Title: copB-II, Copper resistance protein B in Pseudomonas putida [Q88C04]

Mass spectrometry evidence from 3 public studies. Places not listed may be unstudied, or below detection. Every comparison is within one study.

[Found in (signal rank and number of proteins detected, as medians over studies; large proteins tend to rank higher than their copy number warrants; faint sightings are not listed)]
cultured cells	rank 1100 of 2600 (3 studies, 720 to 1300)

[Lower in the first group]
Pseudomonas putida KT2440 CRISPRi strains engineered for isoprenol production | CRISPRi PP_0368+PP_0751+PP_4189 vs control strain | 1.6× (n=3)
rhamnolipid-producing Pseudomonas putida JAG1 (KT2440 derivative) cells grown in M9 mineral medium | acetate vs glucose as sole carbon source | 2.3× (n=5)